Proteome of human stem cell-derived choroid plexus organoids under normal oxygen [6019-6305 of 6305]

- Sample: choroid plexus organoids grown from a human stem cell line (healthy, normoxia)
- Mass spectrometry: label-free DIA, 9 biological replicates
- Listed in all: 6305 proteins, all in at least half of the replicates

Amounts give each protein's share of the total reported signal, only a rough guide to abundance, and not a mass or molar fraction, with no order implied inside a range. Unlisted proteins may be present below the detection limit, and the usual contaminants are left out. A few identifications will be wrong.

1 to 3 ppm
{"gene_name": "ABCC10", "protein_id": "Q5T3U5", "description": "ATP-binding cassette sub-family C member 10"}
{"gene_name": "ADAMTSL3", "protein_id": "P82987", "description": "ADAMTS-like protein 3"}
{"gene_name": "ADAT3", "protein_id": "Q96EY9", "description": "Probable inactive tRNA-specific adenosine deaminase-like protein 3"}
{"gene_name": "AFAP1L2", "protein_id": "Q8N4X5", "description": "Actin filament-associated protein 1-like 2"}
{"gene_name": "AGAP1", "protein_id": "Q9UPQ3", "description": "Arf-GAP with GTPase, ANK repeat and PH domain-containing protein 1"}
{"gene_name": "AGPAT4", "protein_id": "Q9NRZ5", "description": "1-acyl-sn-glycerol-3-phosphate acyltransferase delta"}
{"gene_name": "AKT2", "protein_id": "P31751", "description": "RAC-beta serine/threonine-protein kinase"}
{"gene_name": "ALG12", "protein_id": "Q9BV10", "description": "Dol-P-Man:Man(7)GlcNAc(2)-PP-Dol alpha-1,6-mannosyltransferase"}
{"gene_name": "ALG9", "protein_id": "Q9H6U8", "description": "Alpha-1,2-mannosyltransferase ALG9"}
{"gene_name": "AMOTL2", "protein_id": "Q9Y2J4", "description": "Angiomotin-like protein 2"}
{"gene_name": "ANAPC2", "protein_id": "Q9UJX6", "description": "Anaphase-promoting complex subunit 2"}
{"gene_name": "ANAPC7", "protein_id": "Q9UJX3", "description": "Anaphase-promoting complex subunit 7"}
{"gene_name": "ANKRD28", "protein_id": "O15084", "description": "Serine/threonine-protein phosphatase 6 regulatory ankyrin repeat subunit A"}
{"gene_name": "AP3M2", "protein_id": "P53677", "description": "AP-3 complex subunit mu-2"}
{"gene_name": "APOOL", "protein_id": "Q6UXV4", "description": "MICOS complex subunit MIC27"}
{"gene_name": "ARID4B", "protein_id": "Q4LE39", "description": "AT-rich interactive domain-containing protein 4B"}
{"gene_name": "ARL4C", "protein_id": "P56559", "description": "ADP-ribosylation factor-like protein 4C"}
{"gene_name": "ATAD2B", "protein_id": "Q9ULI0", "description": "ATPase family AAA domain-containing protein 2B"}
{"gene_name": "ATG13", "protein_id": "O75143", "description": "Autophagy-related protein 13"}
{"gene_name": "ATG9A", "protein_id": "Q7Z3C6", "description": "Autophagy-related protein 9A"}
{"gene_name": "B3GNT3", "protein_id": "Q9Y2A9", "description": "N-acetyllactosaminide beta-1,3-N-acetylglucosaminyltransferase 3"}
{"gene_name": "BAP1", "protein_id": "Q92560", "description": "Ubiquitin carboxyl-terminal hydrolase BAP1"}
{"gene_name": "BAZ2A", "protein_id": "Q9UIF9", "description": "Bromodomain adjacent to zinc finger domain protein 2A"}
{"gene_name": "BBS7", "protein_id": "Q8IWZ6", "description": "BBSome complex member BBS7"}
{"gene_name": "BCL2L15", "protein_id": "Q5TBC7", "description": "Bcl-2-like protein 15"}
{"gene_name": "BCS1L", "protein_id": "Q9Y276", "description": "Mitochondrial chaperone BCS1"}
{"gene_name": "BICRA", "protein_id": "Q9NZM4", "description": "BRD4-interacting chromatin-remodeling complex-associated protein"}
{"gene_name": "BMPR2", "protein_id": "Q13873", "description": "Bone morphogenetic protein receptor type-2"}
{"gene_name": "BRMS1L", "protein_id": "Q5PSV4", "description": "Breast cancer metastasis-suppressor 1-like protein"}
{"gene_name": "C17orf75", "protein_id": "Q9HAS0", "description": "Protein Njmu-R1"}
{"gene_name": "C19orf47", "protein_id": "Q8N9M1", "description": "Uncharacterized protein C19orf47"}
{"gene_name": "C6orf132", "protein_id": "Q5T0Z8", "description": "Uncharacterized protein C6orf132"}
{"gene_name": "CA11", "protein_id": "O75493", "description": "Carbonic anhydrase-related protein 11"}
{"gene_name": "CACNA2D2", "protein_id": "Q9NY47", "description": "Voltage-dependent calcium channel subunit alpha-2/delta-2"}
{"gene_name": "CCDC88A", "protein_id": "Q3V6T2", "description": "Girdin"}
{"gene_name": "CCDC92", "protein_id": "Q53HC0", "description": "Coiled-coil domain-containing protein 92"}
{"gene_name": "CCNH", "protein_id": "P51946", "description": "Cyclin-H"}
{"gene_name": "CDH13", "protein_id": "P55290", "description": "Cadherin-13"}
{"gene_name": "CDKN2C", "protein_id": "P42773", "description": "Cyclin-dependent kinase 4 inhibitor C"}
{"gene_name": "CEP290", "protein_id": "O15078", "description": "Centrosomal protein of 290 kDa"}
{"gene_name": "CFAP46", "protein_id": "Q8IYW2", "description": "Cilia- and flagella-associated protein 46"}
{"gene_name": "CGREF1", "protein_id": "Q99674", "description": "Cell growth regulator with EF hand domain protein 1"}
{"gene_name": "CHFR", "protein_id": "Q96EP1", "description": "E3 ubiquitin-protein ligase CHFR"}
{"gene_name": "CLASRP", "protein_id": "Q8N2M8", "description": "CLK4-associating serine/arginine rich protein"}
{"gene_name": "CLPTM1L", "protein_id": "Q96KA5", "description": "Lipid scramblase CLPTM1L"}
{"gene_name": "CNOT10", "protein_id": "Q9H9A5", "description": "CCR4-NOT transcription complex subunit 10"}
{"gene_name": "COG2", "protein_id": "Q14746", "description": "Conserved oligomeric Golgi complex subunit 2"}
{"gene_name": "COL22A1", "protein_id": "Q8NFW1", "description": "Collagen alpha-1(XXII) chain"}
{"gene_name": "COP1", "protein_id": "Q8NHY2", "description": "E3 ubiquitin-protein ligase COP1"}
{"gene_name": "CPM", "protein_id": "P14384", "description": "Carboxypeptidase M"}
{"gene_name": "CSF1R", "protein_id": "P07333", "description": "Macrophage colony-stimulating factor 1 receptor"}
{"gene_name": "CSNK1G2", "protein_id": "P78368", "description": "Casein kinase I isoform gamma-2"}
{"gene_name": "CTIF", "protein_id": "O43310", "description": "CBP80/20-dependent translation initiation factor"}
{"gene_name": "CUL9", "protein_id": "Q8IWT3", "description": "Cullin-9"}
{"gene_name": "CYB5R4", "protein_id": "Q7L1T6", "description": "Cytochrome b5 reductase 4"}
{"gene_name": "CYLD", "protein_id": "Q9NQC7", "description": "Ubiquitin carboxyl-terminal hydrolase CYLD"}
{"gene_name": "DAAM1", "protein_id": "Q9Y4D1", "description": "Disheveled-associated activator of morphogenesis 1"}
{"gene_name": "DAB2IP", "protein_id": "Q5VWQ8", "description": "Disabled homolog 2-interacting protein"}
{"gene_name": "DCP1B", "protein_id": "Q8IZD4", "description": "mRNA-decapping enzyme 1B"}
{"gene_name": "DDX60", "protein_id": "Q8IY21", "description": "Probable ATP-dependent RNA helicase DDX60"}
{"gene_name": "DMWD", "protein_id": "Q09019", "description": "Dystrophia myotonica WD repeat-containing protein"}
{"gene_name": "EEF1AKMT4-ECE2", "protein_id": "P0DPD8", "description": "EEF1AKMT4-ECE2 readthrough transcript protein"}
{"gene_name": "EEPD1", "protein_id": "Q7L9B9", "description": "Endonuclease/exonuclease/phosphatase family domain-containing protein 1"}
{"gene_name": "EFNA1", "protein_id": "P20827", "description": "Ephrin-A1"}
{"gene_name": "EHHADH", "protein_id": "Q08426", "description": "Peroxisomal bifunctional enzyme"}
{"gene_name": "EIF2AK4", "protein_id": "Q9P2K8", "description": "eIF-2-alpha kinase GCN2"}
{"gene_name": "ELMO1", "protein_id": "Q92556", "description": "Engulfment and cell motility protein 1"}
{"gene_name": "EMC3", "protein_id": "Q9P0I2", "description": "ER membrane protein complex subunit 3"}
{"gene_name": "ENPP4", "protein_id": "Q9Y6X5", "description": "Bis(5'-adenosyl)-triphosphatase ENPP4"}
{"gene_name": "EPM2A", "protein_id": "O95278", "description": "Laforin"}
{"gene_name": "ERCC8", "protein_id": "Q13216", "description": "DNA excision repair protein ERCC-8"}
{"gene_name": "FADS1", "protein_id": "O60427", "description": "Acyl-CoA (8-3)-desaturase"}
{"gene_name": "FAM110B", "protein_id": "Q8TC76", "description": "Protein FAM110B"}
{"gene_name": "FAM120B", "protein_id": "Q96EK7", "description": "Constitutive coactivator of peroxisome proliferator-activated receptor gamma"}
{"gene_name": "FAM120C", "protein_id": "Q9NX05", "description": "Constitutive coactivator of PPAR-gamma-like protein 2"}
{"gene_name": "FAM20A", "protein_id": "Q96MK3", "description": "Pseudokinase FAM20A"}
{"gene_name": "FASTK", "protein_id": "Q14296", "description": "Fas-activated serine/threonine kinase"}
{"gene_name": "FBXW11", "protein_id": "Q9UKB1", "description": "F-box/WD repeat-containing protein 11"}
{"gene_name": "FCF1", "protein_id": "Q9Y324", "description": "rRNA-processing protein FCF1 homolog"}
{"gene_name": "FGD1", "protein_id": "P98174", "description": "FYVE, RhoGEF and PH domain-containing protein 1"}
{"gene_name": "FGFR2", "protein_id": "P21802", "description": "Fibroblast growth factor receptor 2"}
{"gene_name": "FLCN", "protein_id": "Q8NFG4", "description": "Folliculin"}
{"gene_name": "FOLR1", "protein_id": "P15328", "description": "Folate receptor alpha"}
{"gene_name": "FOSL2", "protein_id": "P15408", "description": "Fos-related antigen 2"}
{"gene_name": "FSD1L", "protein_id": "Q9BXM9", "description": "FSD1-like protein"}
{"gene_name": "GALNT3", "protein_id": "Q14435", "description": "Polypeptide N-acetylgalactosaminyltransferase 3"}
{"gene_name": "GCNT1", "protein_id": "Q02742", "description": "Beta-1,3-galactosyl-O-glycosyl-glycoprotein beta-1,6-N-acetylglucosaminyltransferase"}
{"gene_name": "GINS4", "protein_id": "Q9BRT9", "description": "DNA replication complex GINS protein SLD5"}
{"gene_name": "GPR89A/GPR89B", "protein_id": "B7ZAQ6", "description": "Golgi pH regulator A"}
{"gene_name": "GPRIN3", "protein_id": "Q6ZVF9", "description": "G protein-regulated inducer of neurite outgrowth 3"}
{"gene_name": "GXYLT2", "protein_id": "A0PJZ3", "description": "Glucoside xylosyltransferase 2"}
{"gene_name": "HAGHL", "protein_id": "Q6PII5", "description": "Hydroxyacylglutathione hydrolase-like protein"}
{"gene_name": "HELZ", "protein_id": "P42694", "description": "Probable helicase with zinc finger domain"}
{"gene_name": "HOOK2", "protein_id": "Q96ED9", "description": "Protein Hook homolog 2"}
{"gene_name": "HPS6", "protein_id": "Q86YV9", "description": "BLOC-2 complex member HPS6"}
{"gene_name": "HS6ST2", "protein_id": "Q96MM7", "description": "Heparan-sulfate 6-O-sulfotransferase 2"}
{"gene_name": "HTATIP2", "protein_id": "Q9BUP3", "description": "Protein HTATIP2"}
{"gene_name": "INCENP", "protein_id": "Q9NQS7", "description": "Inner centromere protein"}
{"gene_name": "ING1", "protein_id": "Q9UK53", "description": "Inhibitor of growth protein 1"}
{"gene_name": "INPP5D", "protein_id": "Q92835", "description": "Phosphatidylinositol 3,4,5-trisphosphate 5-phosphatase 1"}
{"gene_name": "INTS10", "protein_id": "Q9NVR2", "description": "Integrator complex subunit 10"}
{"gene_name": "INTS14", "protein_id": "Q96SY0", "description": "Integrator complex subunit 14"}
{"gene_name": "INTS8", "protein_id": "Q75QN2", "description": "Integrator complex subunit 8"}
{"gene_name": "ITPK1", "protein_id": "Q13572", "description": "Inositol-tetrakisphosphate 1-kinase"}
{"gene_name": "JAM2", "protein_id": "P57087", "description": "Junctional adhesion molecule B"}
{"gene_name": "KALRN", "protein_id": "O60229", "description": "Kalirin"}
{"gene_name": "KBTBD6", "protein_id": "Q86V97", "description": "Kelch repeat and BTB domain-containing protein 6"}
{"gene_name": "KCT2", "protein_id": "Q8NC54", "description": "Keratinocyte-associated transmembrane protein 2"}
{"gene_name": "KDM2A", "protein_id": "Q9Y2K7", "description": "Lysine-specific demethylase 2A"}
{"gene_name": "KIF4A", "protein_id": "O95239", "description": "Chromosome-associated kinesin KIF4A"}
{"gene_name": "KLHL18", "protein_id": "O94889", "description": "Kelch-like protein 18"}
{"gene_name": "KMT2C", "protein_id": "Q8NEZ4", "description": "Histone-lysine N-methyltransferase 2C"}
{"gene_name": "LENG9", "protein_id": "Q96B70", "description": "Leukocyte receptor cluster member 9"}
{"gene_name": "LRP10", "protein_id": "Q7Z4F1", "description": "Low-density lipoprotein receptor-related protein 10"}
{"gene_name": "LYSMD1", "protein_id": "Q96S90", "description": "LysM and putative peptidoglycan-binding domain-containing protein 1"}
{"gene_name": "MAN2A2", "protein_id": "P49641", "description": "Alpha-mannosidase 2x"}
{"gene_name": "MAPKAPK2", "protein_id": "P49137", "description": "MAP kinase-activated protein kinase 2"}
{"gene_name": "MARCHF5", "protein_id": "Q9NX47", "description": "E3 ubiquitin-protein ligase MARCHF5"}
{"gene_name": "MCAT", "protein_id": "Q8IVS2", "description": "Malonyl-CoA-acyl carrier protein transacylase, mitochondrial"}
{"gene_name": "MED22", "protein_id": "Q15528", "description": "Mediator of RNA polymerase II transcription subunit 22"}
{"gene_name": "MEN1", "protein_id": "O00255", "description": "Menin"}
{"gene_name": "MEP1B", "protein_id": "Q16820", "description": "Meprin A subunit beta"}
{"gene_name": "METTL16", "protein_id": "Q86W50", "description": "RNA N(6)-adenosine-methyltransferase METTL16"}
{"gene_name": "MGMT", "protein_id": "P16455", "description": "Methylated-DNA--protein-cysteine methyltransferase"}
{"gene_name": "MSANTD2", "protein_id": "Q6P1R3", "description": "Myb/SANT-like DNA-binding domain-containing protein 2"}
{"gene_name": "MSTO1", "protein_id": "Q9BUK6", "description": "Protein misato homolog 1"}
{"gene_name": "MTIF3", "protein_id": "Q9H2K0", "description": "Translation initiation factor IF-3, mitochondrial"}
{"gene_name": "MTRF1", "protein_id": "O75570", "description": "Peptide chain release factor 1, mitochondrial"}
{"gene_name": "MUC20", "protein_id": "Q8N307", "description": "Mucin-20"}
{"gene_name": "MYCBP2", "protein_id": "O75592", "description": "E3 ubiquitin-protein ligase MYCBP2"}
{"gene_name": "MYD88", "protein_id": "Q99836", "description": "Myeloid differentiation primary response protein MyD88"}
{"gene_name": "N4BP2", "protein_id": "Q86UW6", "description": "NEDD4-binding protein 2"}
{"gene_name": "NAB1", "protein_id": "Q13506", "description": "NGFI-A-binding protein 1"}
{"gene_name": "NACAD", "protein_id": "O15069", "description": "NAC-alpha domain-containing protein 1"}
{"gene_name": "NAPB", "protein_id": "Q9H115", "description": "Beta-soluble NSF attachment protein"}
{"gene_name": "NAT14", "protein_id": "Q8WUY8", "description": "Probable N-acetyltransferase 14"}
{"gene_name": "NCOA3", "protein_id": "Q9Y6Q9", "description": "Nuclear receptor coactivator 3"}
{"gene_name": "NDUFA11", "protein_id": "Q86Y39", "description": "NADH dehydrogenase [ubiquinone] 1 alpha subcomplex subunit 11"}
{"gene_name": "NDUFAB1", "protein_id": "O14561", "description": "Acyl carrier protein, mitochondrial"}
{"gene_name": "NDUFAF7", "protein_id": "Q7L592", "description": "Protein arginine methyltransferase NDUFAF7, mitochondrial"}
{"gene_name": "NFASC", "protein_id": "O94856", "description": "Neurofascin"}
{"gene_name": "NFIA", "protein_id": "Q12857", "description": "Nuclear factor 1 A-type"}
{"gene_name": "NGFR", "protein_id": "P08138", "description": "Tumor necrosis factor receptor superfamily member 16"}
{"gene_name": "NIPSNAP3B", "protein_id": "Q9BS92", "description": "Protein NipSnap homolog 3B"}
{"gene_name": "NLRX1", "protein_id": "Q86UT6", "description": "NLR family member X1"}
{"gene_name": "NMI", "protein_id": "Q13287", "description": "N-myc-interactor"}
{"gene_name": "NSMCE1", "protein_id": "Q8WV22", "description": "Non-structural maintenance of chromosomes element 1 homolog"}
{"gene_name": "NT5C1A", "protein_id": "Q9BXI3", "description": "Cytosolic 5'-nucleotidase 1A"}
{"gene_name": "NTN4", "protein_id": "Q9HB63", "description": "Netrin-4"}
{"gene_name": "OTUD3", "protein_id": "Q5T2D3", "description": "OTU domain-containing protein 3"}
{"gene_name": "OTUD7B", "protein_id": "Q6GQQ9", "description": "OTU domain-containing protein 7B"}
{"gene_name": "OXA1L", "protein_id": "Q15070", "description": "Mitochondrial inner membrane protein OXA1L"}
{"gene_name": "PASK", "protein_id": "Q96RG2", "description": "PAS domain-containing serine/threonine-protein kinase"}
{"gene_name": "PDS5A", "protein_id": "Q29RF7", "description": "Sister chromatid cohesion protein PDS5 homolog A"}
{"gene_name": "PEAK1", "protein_id": "Q9H792", "description": "Inactive tyrosine-protein kinase PEAK1"}
{"gene_name": "PGAP6", "protein_id": "Q9HCN3", "description": "Post-GPI attachment to proteins factor 6"}
{"gene_name": "PGS1", "protein_id": "Q32NB8", "description": "CDP-diacylglycerol--glycerol-3-phosphate 3-phosphatidyltransferase, mitochondrial"}
{"gene_name": "PHF21A", "protein_id": "Q96BD5", "description": "PHD finger protein 21A"}
{"gene_name": "PHF8", "protein_id": "Q9UPP1", "description": "Histone lysine demethylase PHF8"}
{"gene_name": "PITPNM1", "protein_id": "O00562", "description": "Membrane-associated phosphatidylinositol transfer protein 1"}
{"gene_name": "PLCG2", "protein_id": "P16885", "description": "1-phosphatidylinositol 4,5-bisphosphate phosphodiesterase gamma-2"}
{"gene_name": "PLCH2", "protein_id": "O75038", "description": "1-phosphatidylinositol 4,5-bisphosphate phosphodiesterase eta-2"}
{"gene_name": "PLD2", "protein_id": "O14939", "description": "Phospholipase D2"}
{"gene_name": "PLSCR4", "protein_id": "Q9NRQ2", "description": "Phospholipid scramblase 4"}
{"gene_name": "PPFIA3", "protein_id": "O75145", "description": "Liprin-alpha-3"}
{"gene_name": "PPP1R16A", "protein_id": "Q96I34", "description": "Protein phosphatase 1 regulatory subunit 16A"}
{"gene_name": "PPP3R1", "protein_id": "P63098", "description": "Calcineurin subunit B type 1"}
{"gene_name": "PRKAR1B", "protein_id": "P31321", "description": "cAMP-dependent protein kinase type I-beta regulatory subunit"}
{"gene_name": "PROM1", "protein_id": "O43490", "description": "Prominin-1"}
{"gene_name": "PRPF18", "protein_id": "Q99633", "description": "Pre-mRNA-splicing factor 18"}
{"gene_name": "PUSL1", "protein_id": "Q8N0Z8", "description": "tRNA pseudouridine synthase-like 1"}
{"gene_name": "RAB11FIP4", "protein_id": "Q86YS3", "description": "Rab11 family-interacting protein 4"}
{"gene_name": "RAB32", "protein_id": "Q13637", "description": "Ras-related protein Rab-32"}
{"gene_name": "RACGAP1", "protein_id": "Q9H0H5", "description": "Rac GTPase-activating protein 1"}
{"gene_name": "RALGAPA1", "protein_id": "Q6GYQ0", "description": "Ral GTPase-activating protein subunit alpha-1"}
{"gene_name": "RAP1GAP2", "protein_id": "Q684P5", "description": "Rap1 GTPase-activating protein 2"}
{"gene_name": "RCOR2", "protein_id": "Q8IZ40", "description": "REST corepressor 2"}
{"gene_name": "RETSAT", "protein_id": "Q6NUM9", "description": "All-trans-retinol 13,14-reductase"}
{"gene_name": "RFC3", "protein_id": "P40938", "description": "Replication factor C subunit 3"}
{"gene_name": "RFK", "protein_id": "Q969G6", "description": "Riboflavin kinase"}
{"gene_name": "RNASEL", "protein_id": "Q05823", "description": "2-5A-dependent ribonuclease"}
{"gene_name": "RRP7A", "protein_id": "Q9Y3A4", "description": "Ribosomal RNA-processing protein 7 homolog A"}
{"gene_name": "RSPH4A", "protein_id": "Q5TD94", "description": "Radial spoke head protein 4 homolog A"}
{"gene_name": "RUFY2", "protein_id": "Q8WXA3", "description": "RUN and FYVE domain-containing protein 2"}
{"gene_name": "SAP30", "protein_id": "O75446", "description": "Histone deacetylase complex subunit SAP30"}
{"gene_name": "SASS6", "protein_id": "Q6UVJ0", "description": "Spindle assembly abnormal protein 6 homolog"}
{"gene_name": "SDC3", "protein_id": "O75056", "description": "Syndecan-3"}
{"gene_name": "SDK2", "protein_id": "Q58EX2", "description": "Protein sidekick-2"}
{"gene_name": "SENP1", "protein_id": "Q9P0U3", "description": "Sentrin-specific protease 1"}
{"gene_name": "SERPINB13", "protein_id": "Q9UIV8", "description": "Serpin B13"}
{"gene_name": "SERPINE3", "protein_id": "A8MV23", "description": "Serpin E3"}
{"gene_name": "SHROOM3", "protein_id": "Q8TF72", "description": "Protein Shroom3"}
{"gene_name": "SIX5", "protein_id": "Q8N196", "description": "Homeobox protein SIX5"}
{"gene_name": "SLC22A17", "protein_id": "Q8WUG5", "description": "Solute carrier family 22 member 17"}
{"gene_name": "SLC27A4", "protein_id": "Q6P1M0", "description": "Long-chain fatty acid transport protein 4"}
{"gene_name": "SLC33A1", "protein_id": "O00400", "description": "Acetyl-coenzyme A transporter 1"}
{"gene_name": "SMARCAL1", "protein_id": "Q9NZC9", "description": "SWI/SNF-related matrix-associated actin-dependent regulator of chromatin subfamily A-like protein 1"}
{"gene_name": "SMC2", "protein_id": "O95347", "description": "Structural maintenance of chromosomes protein 2"}
{"gene_name": "SNCAIP", "protein_id": "Q9Y6H5", "description": "Synphilin-1"}
{"gene_name": "SNX21", "protein_id": "Q969T3", "description": "Sorting nexin-21"}
{"gene_name": "SPAG1", "protein_id": "Q07617", "description": "Sperm-associated antigen 1"}
{"gene_name": "SPC24", "protein_id": "Q8NBT2", "description": "Kinetochore protein Spc24"}
{"gene_name": "SQLE", "protein_id": "Q14534", "description": "Squalene monooxygenase"}
{"gene_name": "ST6GAL1", "protein_id": "P15907", "description": "Beta-galactoside alpha-2,6-sialyltransferase 1"}
{"gene_name": "STAMBPL1", "protein_id": "Q96FJ0", "description": "AMSH-like protease"}
{"gene_name": "STC1", "protein_id": "P52823", "description": "Stanniocalcin-1"}
{"gene_name": "SUMO3", "protein_id": "P55854", "description": "Small ubiquitin-related modifier 3"}
{"gene_name": "SYK", "protein_id": "P43405", "description": "Tyrosine-protein kinase SYK"}
{"gene_name": "SYNJ1", "protein_id": "O43426", "description": "Synaptojanin-1"}
{"gene_name": "SYNJ2BP", "protein_id": "P57105", "description": "Synaptojanin-2-binding protein"}
{"gene_name": "SYP", "protein_id": "P08247", "description": "Synaptophysin"}
{"gene_name": "TBC1D2", "protein_id": "Q9BYX2", "description": "TBC1 domain family member 2A"}
{"gene_name": "TBC1D22A", "protein_id": "Q8WUA7", "description": "TBC1 domain family member 22A"}
{"gene_name": "TBCK", "protein_id": "Q8TEA7", "description": "TBC domain-containing protein kinase-like protein"}
{"gene_name": "TCP11L1", "protein_id": "Q9NUJ3", "description": "T-complex protein 11-like protein 1"}
{"gene_name": "TENT4B", "protein_id": "Q8NDF8", "description": "Terminal nucleotidyltransferase 4B"}
{"gene_name": "TFPI2", "protein_id": "P48307", "description": "Tissue factor pathway inhibitor 2"}
{"gene_name": "TGFBR1", "protein_id": "P36897", "description": "TGF-beta receptor type-1"}
{"gene_name": "TGS1", "protein_id": "Q96RS0", "description": "Trimethylguanosine synthase"}
{"gene_name": "THADA", "protein_id": "Q6YHU6", "description": "tRNA (32-2'-O)-methyltransferase regulator THADA"}
{"gene_name": "THAP11", "protein_id": "Q96EK4", "description": "THAP domain-containing protein 11"}
{"gene_name": "TMPRSS11A", "protein_id": "Q6ZMR5", "description": "Transmembrane protease serine 11A"}
{"gene_name": "TMT1B", "protein_id": "Q6UX53", "description": "Thiol S-methyltransferase TMT1B"}
{"gene_name": "TPX2", "protein_id": "Q9ULW0", "description": "Targeting protein for Xklp2"}
{"gene_name": "TRAF7", "protein_id": "Q6Q0C0", "description": "E3 ubiquitin-protein ligase TRAF7"}
{"gene_name": "TRIM27", "protein_id": "P14373", "description": "Zinc finger protein RFP"}
{"gene_name": "TRIM36", "protein_id": "Q9NQ86", "description": "E3 ubiquitin-protein ligase TRIM36"}
{"gene_name": "TRPS1", "protein_id": "Q9UHF7", "description": "Zinc finger transcription factor Trps1"}
{"gene_name": "TRPT1", "protein_id": "Q86TN4", "description": "tRNA 2'-phosphotransferase 1"}
{"gene_name": "TSEN34", "protein_id": "Q9BSV6", "description": "tRNA-splicing endonuclease subunit Sen34"}
{"gene_name": "TTC33", "protein_id": "Q6PID6", "description": "Tetratricopeptide repeat protein 33"}
{"gene_name": "TTYH2", "protein_id": "Q9BSA4", "description": "Protein tweety homolog 2"}
{"gene_name": "TULP3", "protein_id": "O75386", "description": "Tubby-related protein 3"}
{"gene_name": "TUSC1", "protein_id": "Q2TAM9", "description": "Tumor suppressor candidate gene 1 protein"}
{"gene_name": "TXN2", "protein_id": "Q99757", "description": "Thioredoxin, mitochondrial"}
{"gene_name": "VKORC1L1", "protein_id": "Q8N0U8", "description": "Vitamin K epoxide reductase complex subunit 1-like protein 1"}
{"gene_name": "VPS37A", "protein_id": "Q8NEZ2", "description": "Vacuolar protein sorting-associated protein 37A"}
{"gene_name": "WARS2", "protein_id": "Q9UGM6", "description": "Tryptophan--tRNA ligase, mitochondrial"}
{"gene_name": "WDR41", "protein_id": "Q9HAD4", "description": "WD repeat-containing protein 41"}
{"gene_name": "WDR47", "protein_id": "O94967", "description": "WD repeat-containing protein 47"}
{"gene_name": "XPA", "protein_id": "P23025", "description": "DNA repair protein complementing XP-A cells"}
{"gene_name": "XXYLT1", "protein_id": "Q8NBI6", "description": "Xyloside xylosyltransferase 1"}
{"gene_name": "ZFHX3/ZFHX4", "protein_id": "Q15911", "description": "Zinc finger homeobox protein 3"}
{"gene_name": "ZMYND11", "protein_id": "Q15326", "description": "Zinc finger MYND domain-containing protein 11"}
{"gene_name": "ZNF316", "protein_id": "A6NFI3", "description": "Zinc finger protein 316"}
{"gene_name": "ZNF358", "protein_id": "Q9NW07", "description": "Zinc finger protein 358"}
{"gene_name": "ZNF646", "protein_id": "O15015", "description": "Zinc finger protein 646"}
{"gene_name": "ZNF800", "protein_id": "Q2TB10", "description": "Zinc finger protein 800"}
{"gene_name": "ZNHIT2", "protein_id": "Q9UHR6", "description": "Zinc finger HIT domain-containing protein 2"}
{"gene_name": "ZNRF2", "protein_id": "Q8NHG8", "description": "E3 ubiquitin-protein ligase ZNRF2"}
{"gene_name": "ZZEF1", "protein_id": "O43149", "description": "Zinc finger ZZ-type and EF-hand domain-containing protein 1"}

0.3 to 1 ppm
{"gene": "ACVR2A", "accession": "P27037", "protein_name": "Activin receptor type-2A"}
{"gene": "ALAS1", "accession": "P13196", "protein_name": "5-aminolevulinate synthase, non-specific, mitochondrial"}
{"gene": "CAVIN3", "accession": "Q969G5", "protein_name": "Caveolae-associated protein 3"}
{"gene": "DCAF10", "accession": "Q5QP82", "protein_name": "DDB1- and CUL4-associated factor 10"}
{"gene": "EGFLAM", "accession": "Q63HQ2", "protein_name": "Pikachurin"}
{"gene": "ETV3", "accession": "P41162", "protein_name": "ETS translocation variant 3"}
{"gene": "FAM3D", "accession": "Q96BQ1", "protein_name": "Protein FAM3D"}
{"gene": "FSTL3", "accession": "O95633", "protein_name": "Follistatin-related protein 3"}
{"gene": "GBP4", "accession": "Q96PP9", "protein_name": "Guanylate-binding protein 4"}
{"gene": "IFT81", "accession": "Q8WYA0", "protein_name": "Intraflagellar transport protein 81 homolog"}
{"gene": "KBTBD2", "accession": "Q8IY47", "protein_name": "Kelch repeat and BTB domain-containing protein 2"}
{"gene": "KCTD5", "accession": "Q9NXV2", "protein_name": "BTB/POZ domain-containing protein KCTD5"}
{"gene": "LTN1", "accession": "O94822", "protein_name": "E3 ubiquitin-protein ligase listerin"}
{"gene": "MARCHF6", "accession": "O60337", "protein_name": "E3 ubiquitin-protein ligase MARCHF6"}
{"gene": "MASP1", "accession": "P48740", "protein_name": "Mannan-binding lectin serine protease 1"}
{"gene": "MED6", "accession": "O75586", "protein_name": "Mediator of RNA polymerase II transcription subunit 6"}
{"gene": "MGAT4B", "accession": "Q9UQ53", "protein_name": "Alpha-1,3-mannosyl-glycoprotein 4-beta-N-acetylglucosaminyltransferase B"}
{"gene": "MGLL", "accession": "Q99685", "protein_name": "Monoglyceride lipase"}
{"gene": "NCAPH", "accession": "Q15003", "protein_name": "Condensin complex subunit 2"}
{"gene": "NFRKB", "accession": "Q6P4R8", "protein_name": "Nuclear factor related to kappa-B-binding protein"}
{"gene": "NSMCE2", "accession": "Q96MF7", "protein_name": "E3 SUMO-protein ligase NSE2"}
{"gene": "PANX1", "accession": "Q96RD7", "protein_name": "Pannexin-1"}
{"gene": "PWWP2A", "accession": "Q96N64", "protein_name": "PWWP domain-containing protein 2A"}
{"gene": "RASSF8", "accession": "Q8NHQ8", "protein_name": "Ras association domain-containing protein 8"}
{"gene": "RBM45", "accession": "Q8IUH3", "protein_name": "RNA-binding protein 45"}
{"gene": "REPS2", "accession": "Q8NFH8", "protein_name": "RalBP1-associated Eps domain-containing protein 2"}
{"gene": "RIOK2", "accession": "Q9BVS4", "protein_name": "Serine/threonine-protein kinase RIO2"}
{"gene": "SAMD4A", "accession": "Q9UPU9", "protein_name": "Protein Smaug homolog 1"}
{"gene": "SEMA4D", "accession": "Q92854", "protein_name": "Semaphorin-4D"}
{"gene": "SLC15A1", "accession": "P46059", "protein_name": "Solute carrier family 15 member 1"}
{"gene": "SMC6", "accession": "Q96SB8", "protein_name": "Structural maintenance of chromosomes protein 6"}
{"gene": "SSH2", "accession": "Q76I76", "protein_name": "Protein phosphatase Slingshot homolog 2"}
{"gene": "STX1B", "accession": "P61266", "protein_name": "Syntaxin-1B"}
{"gene": "TMPPE", "accession": "Q6ZT21", "protein_name": "Transmembrane protein with metallophosphoesterase domain"}
{"gene": "TNFAIP3", "accession": "P21580", "protein_name": "Tumor necrosis factor alpha-induced protein 3"}
{"gene": "ZC3H8", "accession": "Q8N5P1", "protein_name": "Zinc finger CCCH domain-containing protein 8"}